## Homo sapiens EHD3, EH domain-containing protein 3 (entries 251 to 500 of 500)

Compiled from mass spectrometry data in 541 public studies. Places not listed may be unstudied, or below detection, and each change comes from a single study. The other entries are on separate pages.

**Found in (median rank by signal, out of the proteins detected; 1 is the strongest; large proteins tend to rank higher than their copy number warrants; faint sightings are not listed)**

metastatic pancreatic ductal adenocarcinoma tumor: #3900 of 7000 (1 study)
melanoma: #4000 of 7400 (2 studies, 3900 to 4200)
bronchial epithelial cells (Homo sapiens with Severe acute respiratory syndrome coronavirus 2): #3400 of 5400 (1 study)
A549-ACE2 cells (Homo sapiens with Severe acute respiratory syndrome coronavirus 2): #3600 of 5700 (1 study)
A549-ACE2 cells: #3600 of 5700 (1 study)
MAST109 cells: #4500 of 8700 (1 study)
bronchial epithelial cells (Homo sapiens with Severe acute respiratory syndrome-related coronavirus): #3500 of 5400 (1 study)
NT2-D1 cells: #3400 of 5000 (1 study)
placenta barrier model: #4100 of 7000 (1 study)
SET-2 cells: #3800 of 5900 (1 study)
synovial membrane: #4100 of 7000 (1 study)
breast: #4200 of 7300 (1 study)
peripheral blood leukemia cells: #3800 of 5800 (1 study)
SD-1 cells: #3800 of 5700 (1 study)
Mast97 cells: #4700 of 8700 (1 study)
NCI-H2030 cells: #4000 of 6200 (1 study)
OPM-2 cells: #4600 of 8100 (1 study)
A549-ACE2 cells (Homo sapiens with Severe acute respiratory syndrome-related coronavirus): #3800 of 5700 (1 study)
lung endothelial cells: #4700 of 8500 (1 study)
pancreatic islets: #4200 of 6900 (1 study)
QBI-293 cells: #4300 of 7000 (1 study)
peripheral blood AML blasts: #3800 of 5500 (1 study)
HT-1080 cells: #4800 of 8500 (2 studies, 4600 to 5000)
germinal vesicle oocytes: #4100 of 6000 (1 study)
A-498 cells: #4500 of 7400 (1 study)
AML cells: #4100 of 6000 (1 study)
TT cells: #4800 of 8100 (1 study)
iPSC-derived neuronal cells: #4700 of 7600 (1 study)
WM239A cells: #4600 of 7200 (1 study)
CD34+ hematopoietic stem/progenitor cells: #4500 of 7000 (1 study)
IMR-90 cells: #4700 of 7500 (1 study)
embryoid bodies: #4700 of 7200 (1 study)
Merkel cell carcinoma xenograft tumor (Homo sapiens with Mus musculus): #5800 of 11000 (1 study)
iPSC-derived neural cells: #5100 of 8300 (1 study)
iPSC-derived midbrain progenitor cells: #4600 of 6700 (1 study)
D283 Med cells: #5600 of 9600 (1 study)
U-87 MG cells: #5100 of 7400 (1 study)
iPSC-derived retinal pigment epithelium: #5200 of 7600 (1 study)
NCI-H929 cells: #5500 of 8500 (1 study)
PSN1 cells: #5600 of 8900 (1 study)
SU.86.86 cells: #5500 of 7900 (1 study)
T-REx-293 cells: #6100 of 8900 (1 study)
SNU-C5 cells (Homo sapiens with Escherichia coli): #6400 of 9100 (1 study)

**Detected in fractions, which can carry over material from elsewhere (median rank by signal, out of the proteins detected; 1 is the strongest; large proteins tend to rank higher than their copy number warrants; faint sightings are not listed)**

platelets, extracellular vesicles: #42 of 810 (1 study)
amniotic fluid, extracellular vesicles: #190 of 4100 (2 studies, 180 to 200)
cerebral cortex, synaptoneurosomes: #230 of 5400 (1 study)
frontal cortex, extracellular matrix: #120 of 900 (1 study)
cerebral cortex, synaptosomes: #120 of 840 (1 study)
glomerulus, cellular fraction: #200 of 2300 (1 study)
nasal epithelial cells, mucus: #270 of 4000 (1 study)
bronchial epithelial cells, mucus: #310 of 4000 (1 study)
MDA-MB-231 cells, exosomes: #120 of 530 (1 study)
leukocyte- and platelet-rich fibrin, culture medium: #160 of 900 (1 study)
T cells, extracellular vesicles: #140 of 560 (1 study)
blood plasma, depleted of abundant proteins: #380 of 3900 (2 studies, 150 to 610)
cerebral cortex, insoluble fraction: #210 of 1200 (1 study)
aorta, heparin cation exchange peak: #270 of 1900 (1 study)
blood plasma, extracellular vesicles: #250 of 1500 (5 studies, 150 to 590)
T24 cells, extracellular matrix: #200 of 880 (1 study)
placental mesenchymal stromal cells, extracellular vesicles: #200 of 880 (1 study)
carotid atherosclerotic plaque, extracellular vesicles: #220 of 1100 (1 study)
angular gyrus, sarkosyl-insoluble fraction: #620 of 7500 (1 study)
platelets, secretome: #310 of 1900 (1 study)
HCT116 cells, extracellular vesicles: #180 of 630 (1 study)
UM-UC-3 cells, extracellular matrix: #190 of 650 (1 study)
aorta, anion exchange late peak: #310 of 1700 (1 study)
angular gyrus, Sarkosyl-soluble fraction: #490 of 4000 (1 study)
vascular smooth muscle cells, extracellular vesicles: #500 of 3900 (1 study)
C91/PL cells, virions (Homo sapiens with Human T-lymphotropic virus 1): #370 of 2100 (1 study)
foreskin fibroblasts, cytoplasm: #660 of 5900 (1 study)
brain white matter, myelin: #590 of 4600 (1 study)
frontal cortex, sarkosyl-insoluble fraction: #410 of 2100 (1 study)
MDA-MB-231 cells, extracellular vesicles: #320 of 1200 (3 studies, 110 to 340)
cerebral cortex, microvessels: #730 of 6100 (1 study)
white matter, extracellular vesicles: #570 of 3500 (1 study)
trophectoderm stem cells, extracellular vesicles: #470 of 2300 (1 study)
aorta, whole extract: #360 of 1200 (1 study)
Jurkat cells, extracellular vesicles: #620 of 3600 (1 study)
virions (Human betaherpesvirus 5 with Homo sapiens): #540 of 2800 (1 study)
urine, extracellular vesicles: #460 of 1700 (4 studies, 260 to 790)
fibroblasts, organelles (Homo sapiens with Murine respirovirus): #990 of 6700 (1 study)
spinal cord, synaptoneurosomes: #910 of 5500 (1 study)
kidney tubulointerstitium, cellular fraction: #590 of 2000 (1 study)
brain microvascular endothelial cells, extracellular vesicles: #710 of 2900 (1 study)
fibroblasts, organelles: #1100 of 6700 (1 study)
fibroblasts, cytosol (Homo sapiens with Murine respirovirus): #1100 of 5900 (1 study)
K562 cells, lysosomal insoluble fraction: #890 of 3600 (1 study)
fibroblasts, cytosol: #1200 of 6100 (1 study)
HEK293T cells, extracellular vesicles: #980 of 4200 (1 study)
fibroblasts, mitochondria-enriched membranes: #910 of 3100 (1 study)
liver, low-speed pellet: #1000 of 3600 (1 study)
fibroblasts, nucleus: #1600 of 6600 (1 study)
fibroblasts, nucleus (Homo sapiens with Murine respirovirus): #1700 of 6600 (1 study)
HEK293T cells, microsomes: #1800 of 6400 (1 study)

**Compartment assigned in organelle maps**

plasma membrane: U2OS cells, HEK293 cells, iNeurons
cytosol (UniProt gives recycling endosome membrane and cell membrane): NCI-H2009 cells

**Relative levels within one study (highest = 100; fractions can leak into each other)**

pleura cancer cell lines 100, thyroid cancer cells 79, kidney cancer cell lines 72, urinary tract cancer cells 55, down to bone cancer cell lines 28
LCC2 cells 100, HCC1569 cells 75, BT-549 cells 68, HCC1954 cells 59, down to HCC70 cells 38
MDA-MB-157 cells 100, HCC1143 cells 82, BT-20 cells 48, SUM149PT cells 47, down to CAL-51 cells 31
Kupffer cells 100, liver sinusoidal endothelial cells 22, hepatic stellate cells 7, hepatocytes 3
foreskin fibroblasts 100, induced pluripotent stem cells 19, embryoid bodies 19
foreskin fibroblasts 100, embryonic stem cells 31, embryoid bodies 27
foreskin fibroblasts 100, embryoid bodies 34, embryonic stem cells 30
HEL92.1.7 cells 100, HL-60 cells 49, SET-2 cells 21, SD-1 cells 21, down to SKM-1 cells 5
RPMI-7951 cells 100, A375 cells 29, G-361 cells 28, SK-MEL-1 cells 26, down to SH-4 cells 13
COG-LL-402h cells 100, TALL-104 cells 63, SUP-B15 cells 54, NALM-16 cells 50, down to Jurkat cells 11
foreskin fibroblasts 100, 2102Ep cells 3
fractions of trophectoderm stem cells: extracellular vesicles 100, nanovesicles 15, whole 11
RPE1 cells 100, U2OS cells 73, HEK293T cells 38, HCT116 cells 36
SNU-387 cells 100, HLF cells 75, PH5CH hepatocytes 74, HLE cells 51, down to HepG2 cells 22
SK-MEL-147 cells 100, NCI-H2030 cells 93, SK-MEL-2 cells 37, LPS141 cells 30, down to MCF7 cells 23
U266 cells extracellular vesicles 100, H929 cells extracellular vesicles 4, MM.1S cells extracellular vesicles 2
SNU-387 cells 100, PH5CM-LTb1 cells 75, HLF cells 75, PH5CH cells 75, down to HepG2 cells 23

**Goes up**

6 Gy irradiation (48 h) vs untreated, in PBRM1 knockout cells [human 1BR3-hTERT immortalized fibroblasts]: 1.8x (n=2)
auranofin vs untreated control [human A375 melanoma cells]: 1.8x (n=3)
BRAF-inhibitor-resistant A375R vs parental A375, both DMSO-treated [BRAF-inhibitor-resistant human A375R melanoma cells selected with PLX4032 vs human A375 melanoma cells]: 1.8x (n=4)
doxycycline-induced EWSR1-FLI1 knockdown vs untreated [human A673 Ewing sarcoma cells with doxycycline-inducible EWSR1-FLI1 shRNA]: 2.5x (n=3)
activated platelet-rich plasma vs platelet-poor plasma [blood plasma fractions of elderly patients after depletion of abundant proteins]: 5.1x (n=32)
3 months after liposomal amphotericin B treatment vs active disease before treatment [plasma-derived extracellular vesicles from patients with visceral leishmaniasis]: 2.1x (n=3, technical repeats)
adipogenic differentiation (14 days) vs undifferentiated [human bone marrow-derived mesenchymal stromal cells expanded in culture]: 2.2x (n=5)
subarachnoid hemorrhage vs control [cerebrospinal fluid from human patients]: 1.9x (n=4)
doxycycline-induced EWSR1-FLI1 knockdown vs untreated [human CHLA-10 Ewing sarcoma cells with doxycycline-inducible EWSR1-FLI1 shRNA]: 1.9x (n=3)
differentiated cells vs stem cells [differentiated epithelial cells of human colon organoids grown in vitro vs stem cells of human colon organoids grown in vitro]: 1.5x (n=3)
cortical organoids (IDMA medium) vs undifferentiated iPSCs [10-week cortical organoids differentiated from human induced pluripotent stem cells vs human induced pluripotent stem cells (UCLiOO017-A-1 line)]: 2x (n=3)
cortical organoids (BrainPhys medium) vs undifferentiated iPSCs [10-week cortical organoids differentiated from human induced pluripotent stem cells vs human induced pluripotent stem cells (UCLiOO017-A-1 line)]: 4.8x (n=3)
late basophilic stage vs proerythroblast/early basophilic stage [FACS-sorted erythroid cells from in vitro differentiation of human CD34+ hematopoietic stem and progenitor cells]: 3.9x (n=4)
polychromatophilic stage vs late basophilic stage [FACS-sorted erythroid cells from in vitro differentiation of human CD34+ hematopoietic stem and progenitor cells]: 3.6x (n=4)
active eosinophilic esophagitis vs controls without active disease [esophageal biopsies from people]: 1.9x (n=15)
doxycycline-induced EWSR1-FLI1 knockdown vs untreated [human EW-1 Ewing sarcoma cells with doxycycline-inducible EWSR1-FLI1 shRNA]: 2.1x (n=3)
doxycycline-induced EWSR1-ERG knockdown vs untreated [human EW-3 Ewing sarcoma cells with doxycycline-inducible EWSR1-ERG shRNA]: 1.6x (n=3)
5 µM FRB44 vs untreated [patient-derived GNS166 glioma stem cells cultured as adherent neural stem cell cultures]: 2x (n=4)
5 µM FRB56 vs untreated [patient-derived GNS166 glioma stem cells cultured as adherent neural stem cell cultures]: 2.1x (n=4)
TGFB1 (10 ng/mL, 48 h) vs untreated [human HCCLM3 hepatocellular carcinoma cells]: 1.8x (n=3)
Barth syndrome vs non-failing donors [left ventricular heart tissue of humans]: 1.8x (n=13)
chronic heat stress 39 °C for 4 days vs 37 °C, wild type [human HEK293T cells]: 1.6x (n=3)
PRMT6 knockout vs none, both in JMJD5 knockout cells [human HepG2 cells]: 1.8x (n=3)
elesclomol with CuCl2 vs vehicle (DMSO) [human HT-1080 fibrosarcoma cells]: 1.3x (n=3)
serum starvation (0.01% FBS, 1 day) vs complete medium [proliferative early-passage human IMR90 lung fibroblasts]: 1.8x (n=3)
day 40 neurons vs undifferentiated iPSCs [human iPSC-derived NGN2-induced glial-free excitatory neurons (igNeurons) differentiated from iPSCs]: 11x (n=3)
day 7 of neuronal induction vs undifferentiated iPSCs [human iPSC-derived cells carrying doxycycline-inducible NGN2, cultured feeder-free]: 1.9x (n=3)
day 14 of neuronal induction vs undifferentiated iPSCs [human iPSC-derived cells carrying doxycycline-inducible NGN2, cultured feeder-free]: 2.5x (n=3)
day 60 vs day 5 of maturation, cTnC D65A mutant [human iPSC-derived cardiomyocytes]: 3.3x (n=3)
LPS (24 h) vs unstimulated [human iPSC-derived macrophages (KOLF2 line) differentiated in culture]: 1.8x (n=3)
day 14 of neuronal differentiation vs undifferentiated iPSCs [human KOLF2.1J iPSCs differentiated into neurons in culture]: 1.7x (n=5)
day 21 of neuronal differentiation vs undifferentiated iPSCs [human KOLF2.1J iPSCs differentiated into neurons in culture]: 1.9x (n=5)
day 28 of neuronal differentiation vs undifferentiated iPSCs [human KOLF2.1J iPSCs differentiated into neurons in culture]: 2x (n=5)
chronic BRAF-inhibitor resistant vs parental, both DMSO-treated [human K029A melanoma cells]: 8x (n=3)
imatinib-resistant ImR vs parental K562, both drug-free [human K562 chronic myeloid leukemia cells and their imatinib-resistant derivative ImR]: 3.1x (n=4)
differentiation day 1 (24 h) vs proliferating myoblasts (day -1) [immortalized human KM155C25 skeletal muscle satellite cells]: 1.3x (n=3)
A-83-01 vs no inhibitor, both with TGFb [human LX2 hepatic stellate cells]: 1.8x (n=3)
palbociclib (7 days) vs DMSO, in serum-containing medium [human MDA-MB-231 breast cancer cells]: 1.7x (n=2)
palbociclib (7 days) vs DMSO, serum-free medium for the last 24 h [human MDA-MB-231 breast cancer cells]: 1.5x (n=3)
CD44 siRNA knockdown vs control [human MDA-MB-468 breast cancer cells]: 1.4x (n=3)
YKL-06-102 (24 h) vs DMSO [human MM.1S multiple myeloma cells]: 1.3x (n=2)
IFN-γ (48 h) vs no IFN-γ, both with PTP4A1 siRNA [human NCI-H1944 lung adenocarcinoma cells]: 1.3x (n=3)
doxycycline-induced EWSR1-FLI1 knockdown vs untreated [human RD-ES Ewing sarcoma cells with doxycycline-inducible EWSR1-FLI1 shRNA]: 1.7x (n=3)
HFrEF with right ventricular dysfunction vs non-failing donor hearts [right ventricular myocardium of human hearts]: 1.9x (n=10)
CTCF degradation by IAA (24 h) vs untreated [human SEM B-cell acute lymphoblastic leukemia cells carrying an auxin-inducible degron on CTCF]: 1.3x (n=3)
CTCF degradation by IAA (48 h) vs untreated [human SEM B-cell acute lymphoblastic leukemia cells carrying an auxin-inducible degron on CTCF]: 1.5x (n=3)
MZ1-resistant vs parental [human SUM159 breast cancer cells]: 2.1x (n=4)
Pladienolide B (1.5 nM, 48 h) vs untreated [human SW620 colorectal adenocarcinoma cells]: 1.3x (n=3)
temozolomide for 6 days vs untreated [human U251 glioblastoma cells under continuous temozolomide treatment]: 1.7x (n=5)
U266 EVs vs MM.1s EVs [extracellular vesicles from human U266 multiple myeloma cells vs extracellular vesicles from human MM.1s multiple myeloma cells]: 46x (n=3)
reconditioning with whole blood vs decellularized [tissue-engineered human veins]: 4.1x (n=15)

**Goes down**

22Rv1 prostate cancer cells vs benign RWPE-1 cells, both in MEM [human 22Rv1 prostate cancer cells vs human RWPE-1 benign prostate epithelial cells]: 4.3x (n=3)
CR-1-31-B (10 nM, 36 h) vs DMSO [human A375 melanoma cells]: 1.6x (n=4)
CR-1-31-B (10 nM, 36 h) vs DMSO [BRAF-inhibitor-resistant human A375R melanoma cells selected with PLX4032]: 1.6x (n=4)
adrenocortical tumour vs normal adrenal tissue [adrenal gland tissue from children]: 4.9x (n=32)
term vs second trimester gestation [extracellular vesicles isolated from human amniotic fluid]: 2.2x (n=6)
EBV infection (2 days) vs uninfected [primary B cells isolated from human peripheral blood and cultured]: 1.5x (n=3)
EBV infection (4 days) vs uninfected [primary B cells isolated from human peripheral blood and cultured]: 2.7x (n=3)
EBV infection (7 days) vs uninfected [primary B cells isolated from human peripheral blood and cultured]: 3.4x (n=3)
EBV infection (14 days) vs uninfected [primary B cells isolated from human peripheral blood and cultured]: 3.1x (n=3)
EBV infection (28 days) vs uninfected [primary B cells isolated from human peripheral blood and cultured]: 3.2x (n=3)
c9+FTLD-TDP vs healthy control [brain tissue from human donors]: 2.2x (n=10)
triple-negative breast tumor vs matched adjacent non-tumor tissue [surgically resected breast tissue from patients with triple-negative breast cancer]: 1.7x (n=9)
DZNep vs vehicle, SARS-CoV infected [primary normal human bronchial epithelial cells (NHBE) grown in culture]: 1.6x (n=6)
development group (neonates and infants) vs children and adults [brain microvessels isolated from post-mortem human cortex]: 2.1x (n=10)
Barrett's esophagus vs normal esophagus [esophageal biopsies from humans]: 2.4x (n=5)
neoplastic parenchyma vs histologically healthy acinar parenchyma [microdissected parenchymal regions of pancreas from pancreatic ductal adenocarcinoma patients]: 2x (n=9)
cerebral amyloid angiopathy vs non-demented controls (Braak 0-3) [frontal cortex tissue homogenates from human donors]: 2.2x (n=5)
MG132 vs DMSO in cysteine-free medium [human HEK293T cells]: 4.4x (n=4)
HCMV infection (48 h) vs mock, in wild-type cells [human HFF-1 foreskin fibroblasts]: 1.5x (n=4)
HCMV infection (72 h) vs mock, in wild-type cells [human HFF-1 foreskin fibroblasts]: 2x (n=4)
HCMV infection (48 h) vs mock, in ZAP knockout cells [human HFF-1 foreskin fibroblasts]: 1.6x (n=4)
HCMV infection (72 h) vs mock, in ZAP knockout cells [human HFF-1 foreskin fibroblasts]: 2.3x (n=4)
monkeypox virus infection (24 h) vs mock infection (24 h) [human HFF-1 foreskin fibroblast cells]: 1.7x (n=5)
Torin2 (24 h) vs DMSO [human HMC3 microglial cells]: 1.5x (n=3)
day 2 vs day 0 of neuronal differentiation [H9 human embryonic stem cells differentiating into induced neurons by NGN2 induction]: 1.3x (n=2)
day 4 vs day 0 of neuronal differentiation [H9 human embryonic stem cells differentiating into induced neurons by NGN2 induction]: 2.2x (n=2)
day 6 vs day 0 of neuronal differentiation [H9 human embryonic stem cells differentiating into induced neurons by NGN2 induction]: 1.8x (n=2)
day 8 vs day 0 of neuronal differentiation [H9 human embryonic stem cells differentiating into induced neurons by NGN2 induction]: 2x (n=2); this study has 2 more such comparisons
iPSC 201B7 vs parental dermal fibroblasts [human induced pluripotent stem cells 201B7 vs human dermal fibroblasts HDF1388 in culture]: 10x (n=3)
aneurysm tissue without thrombus vs control aorta [infrarenal abdominal aorta tissue from human adults]: 16x (n=5)
JC polyomavirus infection (day 14) vs mock infection [small extracellular vesicles from the supernatant of human iPSC-derived astrocytes]: 2.4x (n=4)
JC polyomavirus infection (day 21) vs mock infection [small extracellular vesicles from the supernatant of human iPSC-derived astrocytes]: 3.1x (n=4)
JC polyomavirus infection (day 28) vs mock infection [small extracellular vesicles from the supernatant of human iPSC-derived astrocytes]: 4.5x (n=4)
day 3 of neuronal differentiation vs undifferentiated iPSCs [human KOLF2.1J iPSCs differentiated into neurons in culture]: 1.8x (n=5)
day 7 of neuronal differentiation vs undifferentiated iPSCs [human KOLF2.1J iPSCs differentiated into neurons in culture]: 2.7x (n=5)
chromophobe renal cell carcinoma tumour vs adjacent healthy kidney tissue [adjacent non-tumour kidney tissue from patients with chromophobe renal cell carcinoma]: quantified only in healthy kidney (n=10)
hepatocellular carcinoma tumor vs adjacent non-tumor tissue [liver tissue from patients with hepatocellular carcinoma]: 12x (n=124)
hepatocellular carcinoma tumor vs matched adjacent non-tumor tissue [liver tissue of hepatocellular carcinoma patients]: 2.4x (n=8)
hepatocellular carcinoma tumor vs adjacent non-tumorous liver [immune cell-depleted cell pellets (tumor, hepatocyte and stromal cells) from liver tissue of patients with hepatocellular carcinoma]: 1.9x (n=29)
LNCaP prostate cancer cells vs benign RWPE-1 cells, both in MEM [human LNCaP prostate cancer cells vs human RWPE-1 benign prostate epithelial cells]: 2.2x (n=3)
idiopathic pulmonary fibrosis vs control [lung tissue biopsies from adult patients]: 2.6x (n=11)
lung tumor vs normal tumor-adjacent tissue [lung tissue of non-small cell lung cancer patients]: 3.4x (n=25)
co-culture with neural progenitor cells vs spheroids alone [human MCF-7 breast cancer cells FACS-sorted from 3D spheroids]: 1.3x (n=4)
palbociclib (7 days) vs DMSO [serum-free culture medium of human MDA-MB-231 breast cancer cells]: 1.6x (n=3)
IGF1 supplementation vs none, day 5 of differentiation [primary human myotubes differentiated in culture from skeletal muscle myoblasts in serum-free medium]: 1.6x (n=4)
day 59 duct-like organoids vs day 13 pancreatic progenitors [pancreatic cells differentiated in vitro from human embryonic stem cell line HUES8]: 1.3x (n=3)
day 3 vs day 0 of neuronal induction, 2D culture [human ReNcell neural stem cells differentiated into neurons]: 1.5x (n=2)
day 8 vs day 0 of neuronal induction, 2D culture [human ReNcell neural stem cells differentiated into neurons]: 1.6x (n=2)
day 18 vs day 0 of neuronal induction, 2D culture [human ReNcell neural stem cells differentiated into neurons]: 1.3x (n=2)
12 h after enzymatic dissociation vs undissociated monolayer [human induced pluripotent stem cell-derived retinal pigment epithelium monolayers]: 1.4x (n=3)
48 h after enzymatic dissociation vs undissociated monolayer [human induced pluripotent stem cell-derived retinal pigment epithelium monolayers]: 1.9x (n=3)
palbociclib alone (enlarged) vs palbociclib plus Torin1 for 6 days [human RPE1 cells arrested in G1 with palbociclib]: 1.4x (n=3)
enlarged cells vs contact-inhibited cells, both in palbociclib for 6 days [human RPE1 cells arrested in G1 with palbociclib]: 1.3x (n=3)
differentiation for 10 days vs undifferentiated, wild type [human SH-SY5Y neuroblastoma cells]: 1.7x (n=3)
MPP8 knockout vs non-targeting control [human SK-N-BE2 neuroblastoma cells expressing Cas9]: 1.8x (n=3)
32 °C vs 37 °C in CPSF6 knockdown cells [human U-2 OS osteosarcoma cells]: 1.6x (n=4)
TBXT-inhibiting DARPin D4 vs control DARPin E3_5, both with non-targeting sgRNA [human UM-Chor1 chordoma cells expressing Cas9]: 5.7x (n=3)
TBXT-inhibiting DARPin D4 vs control DARPin E3_5, both with IGFBP3 knockout [human UM-Chor1 chordoma cells expressing Cas9]: 5.7x (n=3)

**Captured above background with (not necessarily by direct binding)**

endosome APEX2 (2xFYVE) vs cytosolic APEX2 (NES) [streptavidin pull-downs of APEX2-biotinylated proteins from human HEK293T cells]: 3x (n=3)
late endosome/lysosome APEX2 (LAMTOR1) vs cytosolic APEX2 (NES) [streptavidin pull-downs of APEX2-biotinylated proteins from human HEK293T cells]: 4x (n=3)

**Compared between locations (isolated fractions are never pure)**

embryonal carcinoma cells vs foreskin fibroblasts [Homo sapiens]: 31x lower (n=3)
primary adipocytes vs stromal vascular fraction [Homo sapiens]: 2.9x higher (n=7)
density fraction 4 (endo-lysosomal-enriched EVs) vs fraction 1 (plasma membrane-enriched EVs) [extracellular vesicles isolated by density gradient from postmortem brain tissue of individuals with Alzheimer's disease]: 2.4x higher (n=8)
density fraction 7 (mitochondria-enriched EVs) vs fraction 4 (endo-lysosomal-enriched EVs) [extracellular vesicles isolated by density gradient from postmortem brain tissue of individuals with Alzheimer's disease]: 1.8x lower (n=8)
P2 subpopulation vs unfractionated bulk sEVs [Homo sapiens cardiac progenitor cells extracellular vesicles]: 1.7x higher (n=4)
nucleus vs cytosol, resting cells [Homo sapiens CD4+ T cells]: 2.1x lower (n=3)
membrane/organelle fraction vs cytosol, resting cells [Homo sapiens CD4+ T cells]: 1.9x lower (n=3)
isolated cerebral vessels vs bulk cortical tissue [cortical brain tissue of healthy adult humans]: 2.7x lower (n=4)
embryonic stem cells vs foreskin fibroblasts [Homo sapiens]: quantified only in Fibroblasts (n=3)
fibroblastic foci vs IPF alveoli [laser-capture microdissected formalin-fixed lung tissue from humans]: 5.4x lower (n=12)
fibroblasts vs iPSCs [Homo sapiens]: 5.1x higher (n=3)
foreskin fibroblasts vs H9 embryonic stem cells [Homo sapiens]: 3.2x higher (n=3)
foreskin fibroblasts vs HS980 embryonic stem cells [Homo sapiens]: 3.4x higher (n=3)
nuclear vs cytoplasmic fraction, mock-infected [Homo sapiens foreskin fibroblasts]: 4.7x lower (n=3)
immortalized HCMEC/D3 cells vs primary HBMVEC [Homo sapiens]: 1.7x lower (n=3)
nuclear fraction vs cytoplasmic fraction [Homo sapiens HEK293F cells]: quantified only in cytoplasm input (n=4)
HepG2 cells vs PH5CH hepatocytes [Homo sapiens]: 3.3x lower (n=3)
liver sinusoidal endothelial cells vs hepatocytes [Homo sapiens]: 5.9x higher (n=3)
extracellular vesicle fraction vs soluble factor fraction [serum-free conditioned medium of human MRC5 lung fibroblasts]: 3.3x higher (n=5)
extracellular vesicles vs whole cell lysate [Homo sapiens trophectoderm stem cells]: 8.9x higher (n=6)
white matter vs cortex in control brain [laser-microdissected formalin-fixed post-mortem human brain tissue]: 1.5x lower (n=3)

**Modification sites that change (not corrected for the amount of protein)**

K468 acetylation (Q9NZN3): KANSL2 knockout vs wild type [human JJN3 multiple myeloma cells]: 1.4x higher (n=4)
K475 ubiquitylation (GlyGly on lysine) (Q9NZN3): atrial fibrillation vs sinus rhythm [left atrial appendage tissue of patients undergoing cardiac valve surgery]: 2.5x higher (n=3)
S456 phosphorylation (Q9NZN3): CRP-XL (10 µg/ml, 5 min) vs resting [washed blood platelets from healthy adult volunteers]: 1.6x higher (n=5)
S479 phosphorylation (Q9NZN3): LB-100 (4 µM, 12 h) vs untreated [human SW-480 colorectal adenocarcinoma cells]: 2.7x higher (n=4)
Y339 phosphotyrosine (Q9NZN3): CRP-XL (10 µg/ml, 5 min) vs resting [washed blood platelets from healthy adult volunteers]: 4.3x lower (n=5)